APEX2 proximity labelling around SEC31A in human 293T cells with intact TECPR2

SEC31A forms the outer cage of the COPII coat with SEC13 and binds the inner SEC23–SEC24 layer. Here APEX2-SEC31A was expressed in 293T cells carrying intact TECPR2. Neighbouring proteins were biotinylated by a short peroxidase reaction and purified with streptavidin. Cells with APEX2 alone provided the baseline.

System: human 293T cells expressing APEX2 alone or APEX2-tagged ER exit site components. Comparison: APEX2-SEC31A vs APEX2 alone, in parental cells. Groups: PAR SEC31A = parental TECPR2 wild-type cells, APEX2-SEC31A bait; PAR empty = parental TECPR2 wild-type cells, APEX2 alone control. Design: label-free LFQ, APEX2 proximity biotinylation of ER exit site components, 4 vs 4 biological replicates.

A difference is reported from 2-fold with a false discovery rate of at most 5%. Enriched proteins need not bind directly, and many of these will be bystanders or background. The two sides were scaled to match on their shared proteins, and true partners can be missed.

Of 666 proteins compared, 162 were enriched.

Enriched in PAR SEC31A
  SEC31A, Protein transport protein Sec31A; 2100x
  SEC23B, Protein transport protein Sec23B; 190x
  SEC23IP, SEC23-interacting protein; 130x
  MAP1B, Microtubule-associated protein 1B; 78x
  RANBP2, E3 SUMO-protein ligase RanBP2; 75x
  SEC24A, Protein transport protein Sec24A; 73x
  SEC24C, Protein transport protein Sec24C; 54x
  VCP, Transitional endoplasmic reticulum ATPase; 48x
  USP9X, Ubiquitin carboxyl-terminal hydrolase 9X; 40x
  DYNC1H1, Cytoplasmic dynein 1 heavy chain 1; 27x
  FKBP4, Peptidyl-prolyl cis-trans isomerase FKBP4; 26x
  ESYT1, Extended synaptotagmin-1; 23x
  EIF3A, Eukaryotic translation initiation factor 3 subunit A; 23x
  CLTC, Clathrin heavy chain 1; 22x
  IRS4, Insulin receptor substrate 4; 21x
  ANXA11, Annexin A11; 20x
  PRRC2C, Protein PRRC2C; 19x
  ACTN4, Alpha-actinin-4; 19x
  ATXN2L, Ataxin-2-like protein; 19x
  UBAP2L, Ubiquitin-associated protein 2-like; 18x
  COPA, Coatomer subunit alpha; 17x
  CTTN, Src substrate cortactin; 17x
  ANXA7, Annexin A7; 16x
  SPTBN1, Spectrin beta chain, non-erythrocytic 1; 15x
  PFN1, Profilin-1; 14x
  RIF1, Telomere-associated protein RIF1; 13x
  EIF4G1, Eukaryotic translation initiation factor 4 gamma 1; 11x
  CAD, Multifunctional protein CAD; 11x
  IPO5, Importin-5; 11x
  SPTAN1, Spectrin alpha chain, non-erythrocytic 1; 10x
  RARS1, Arginine--tRNA ligase, cytoplasmic; 10x
  FLNB, Filamin-B; 9.4x
  EPRS1, Bifunctional glutamate/proline--tRNA ligase; 9.2x
  CKAP5, Cytoskeleton-associated protein 5; 8.6x
  PABPC4, Polyadenylate-binding protein 4; 8x
  GOLGB1, Golgin subfamily B member 1; 7.6x
  CAPRIN1, Caprin-1; 7.3x
  DDX20, Probable ATP-dependent RNA helicase DDX20; 7.3x
  PABPC1, Polyadenylate-binding protein 1; 6.5x
  AFDN, Afadin; 6.5x
  EIF3C/EIF3CL, Eukaryotic translation initiation factor 3 subunit C; 6.4x
  KTN1, Kinectin; 6.3x
  EIF3B, Eukaryotic translation initiation factor 3 subunit B; 6.3x
  ACSL3, Fatty acid CoA ligase Acsl3; 6.1x
  NUP153, Nuclear pore complex protein Nup153; 6x
  DDX1, ATP-dependent RNA helicase DDX1; 6x
  KIF5B, Kinesin-1 heavy chain; 6x
  YIPF5, Protein YIPF5; 5.9x
  QARS1, Glutamine--tRNA ligase; 5.8x
  PEF1, Peflin; 5.6x
  DNAJA2, DnaJ homolog subfamily A member 2; 5.6x
  HGS, Hepatocyte growth factor-regulated tyrosine kinase substrate; 5.3x
  SUGP2, SURP and G-patch domain-containing protein 2; 4.8x
  EEF1D, Elongation factor 1-delta; 4.7x
  YTHDF2, YTH domain-containing family protein 2; 4.7x
  PSMC4, 26S proteasome regulatory subunit 6B; 4.6x
  FLNA, Filamin-A; 4.5x
  MARS1, Methionine--tRNA ligase, cytoplasmic; 4.5x
  HUWE1, E3 ubiquitin-protein ligase HUWE1; 4.4x
  COPB1, Coatomer subunit beta; 4.3x
  RANGAP1, Ran GTPase-activating protein 1; 4.3x
  GCN1, Stalled ribosome sensor GCN1; 4.3x
  IMPDH2, Inosine-5'-monophosphate dehydrogenase 2; 4x
  KPNA2, Importin subunit alpha-1; 4x
  YWHAZ, 14-3-3 protein zeta/delta; 3.9x
  FUBP3, Far upstream element-binding protein 3; 3.9x
  KPNB1, Importin subunit beta-1; 3.7x
  LARS1, Leucine--tRNA ligase, cytoplasmic; 3.7x
  HCFC1, Host cell factor 1; 3.6x
  PSMC2, 26S proteasome regulatory subunit 7; 3.6x
  RTCB, RNA-splicing ligase RtcB homolog; 3.6x
  HSPH1, Heat shock protein 105 kDa; 3.6x
  IARS1, Isoleucine--tRNA ligase, cytoplasmic; 3.6x
  TXLNA, Alpha-taxilin; 3.5x
  AIMP1, Aminoacyl tRNA synthase complex-interacting multifunctional protein 1; 3.5x
  TLN1, Talin-1; 3.5x
  ACLY, ATP-citrate synthase; 3.5x
  CSDE1, Cold shock domain-containing protein E1; 3.5x
  TRIM28, Transcription intermediary factor 1-beta; 3.4x
  PAICS, Bifunctional phosphoribosylaminoimidazole carboxylase/phosphoribosylaminoimidazole succinocarboxamide synthetase; 3.3x
  PSMC3, 26S proteasome regulatory subunit 6A; 3.2x
  PDCD6IP, Programmed cell death 6-interacting protein; 3.1x
  MDC1, Mediator of DNA damage checkpoint protein 1; 3.1x
  PSMD2, 26S proteasome non-ATPase regulatory subunit 2; 3x
  CNOT1, CCR4-NOT transcription complex subunit 1; 3x
  FHL1, Four and a half LIM domains protein 1; 3x
  AHNAK, Neuroblast differentiation-associated protein AHNAK; 3x
  TRIP13, Pachytene checkpoint protein 2 homolog; 2.8x
  CORO1C, Coronin-1C; 2.8x
  PRKDC, DNA-dependent protein kinase catalytic subunit; 2.8x
  CKAP2, Cytoskeleton-associated protein 2; 2.7x
  EPPK1, Epiplakin; 2.7x
  TNPO1, Transportin-1; 2.6x
  MAP4, Microtubule-associated protein 4; 2.6x
  YWHAE, 14-3-3 protein epsilon; 2.6x
  HSPA8, Heat shock cognate 71 kDa protein; 2.5x
  SNRNP200, U5 small nuclear ribonucleoprotein 200 kDa helicase; 2.5x
  NOLC1, Nucleolar and coiled-body phosphoprotein 1; 2.5x
  HSP90AA1, Heat shock protein HSP 90-alpha; 2.5x
  HSPA1B/HSPA1A, Heat shock 70 kDa protein 1B; 2.4x
  TXLNG, Gamma-taxilin; 2.4x
  MKI67, Proliferation marker protein Ki-67; 2.4x
  HDLBP, Vigilin; 2.4x
  ATP2A2, Sarcoplasmic/endoplasmic reticulum calcium ATPase 2; 2.3x
  FASN, Fatty acid synthase; 2.3x
  SSB, Lupus La protein; 2.3x
  DYNLL2, Dynein light chain 2, cytoplasmic; 2.3x
  RTRAF, RNA transcription, translation and transport factor protein; 2.3x
  ZFR, Zinc finger RNA-binding protein; 2.2x
  ALDOA, Fructose-bisphosphate aldolase A; 2.2x
  TARS1, Threonine--tRNA ligase 1, cytoplasmic; 2.2x
  NKRF, NF-kappa-B-repressing factor; 2.1x
  CCT2, T-complex protein 1 subunit beta; 2.1x
  RUVBL1, RuvB-like 1; 2.1x
  MATR3, Matrin-3; 2x

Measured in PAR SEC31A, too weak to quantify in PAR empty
  AKAP12, A-kinase anchor protein 12; 4/4 replicates
  SRI, Sorcin; 4/4 replicates
  CEP170, Centrosomal protein of 170 kDa; 4/4 replicates
  AKAP17A, A-kinase anchor protein 17A; 4/4 replicates
  LASP1, LIM and SH3 domain protein 1; 4/4 replicates
  TJP2, Tight junction protein 2; 4/4 replicates
  AKAP1, A-kinase anchor protein 1, mitochondrial; 4/4 replicates
  TJP1, Tight junction protein 1; 4/4 replicates
  PDCD6, Programmed cell death protein 6; 4/4 replicates
  RABEP1, Rab GTPase-binding effector protein 1; 4/4 replicates
  KIF11, Kinesin-like protein KIF11; 4/4 replicates
  GEMIN5, Gem-associated protein 5; 4/4 replicates
  SPAG9, C-Jun-amino-terminal kinase-interacting protein 4; 4/4 replicates
  GOLGA3, Golgin subfamily A member 3; 4/4 replicates
  PRRC1, Protein PRRC1; 4/4 replicates
  GEMIN4, Gem-associated protein 4; 4/4 replicates
  PHF3, PHD finger protein 3; 4/4 replicates
  ATXN2, Ataxin-2; 4/4 replicates
  EIF4B, Eukaryotic translation initiation factor 4B; 4/4 replicates
  WNK1, Serine/threonine-protein kinase WNK1; 4/4 replicates
  MIA2, Melanoma inhibitory activity protein 2; 4/4 replicates
  MACF1, Microtubule actin crosslinking factor 1; 4/4 replicates
  LRRFIP1, Leucine-rich repeat flightless-interacting protein 1; 4/4 replicates
  DIAPH1, Protein diaphanous homolog 1; 4/4 replicates
  STAM, Signal transducing adapter molecule 1; 4/4 replicates
  BIRC6, Dual E2 ubiquitin-conjugating enzyme/E3 ubiquitin-protein ligase BIRC6; 4/4 replicates
  PRRC2B, Protein PRRC2B; 4/4 replicates
  SMN1, Survival motor neuron protein; 4/4 replicates
  GOLGA5, Golgin subfamily A member 5; 4/4 replicates
  PDCD5, Programmed cell death protein 5; 4/4 replicates
  GAPVD1, GTPase-activating protein and VPS9 domain-containing protein 1; 4/4 replicates
  GIGYF2, GRB10-interacting GYF protein 2; 4/4 replicates
  FAM120A, Constitutive coactivator of PPAR-gamma-like protein 1; 4/4 replicates
  MPRIP, Myosin phosphatase Rho-interacting protein; 4/4 replicates
  SEC24D, Protein transport protein Sec24D; 4/4 replicates
  SUMO2/SUMO4/SUMO3, Small ubiquitin-related modifier 2; 4/4 replicates
  G3BP2, Ras GTPase-activating protein-binding protein 2; 4/4 replicates
  AKAP13, A-kinase anchor protein 13; 4/4 replicates
  DPYSL2, Dihydropyrimidinase-related protein 2; 4/4 replicates
  SHTN1, Shootin-1; 4/4 replicates
  SUMO1, Small ubiquitin-related modifier 1; 4/4 replicates
  MAPRE1, Microtubule-associated protein RP/EB family member 1; 4/4 replicates
  LAS1L, Ribosomal biogenesis protein LAS1L; 4/4 replicates
  UBAP2, Ubiquitin-associated protein 2; 4/4 replicates
  BPTF, Nucleosome-remodeling factor subunit BPTF; 4/4 replicates
  XPO5, Exportin-5; 4/4 replicates
  CLINT1, Clathrin interactor 1; 4/4 replicates

Beyond the bait, the inner-coat subunits SEC23B, SEC24A and SEC24C and the COPII-associated SEC23IP are strongly enriched. PDCD6 (ALG-2), a calcium sensor known to bind SEC31A, is detected only with the bait, as is sorcin. The COPI subunit COPA and annexins A7 and A11 are also enriched.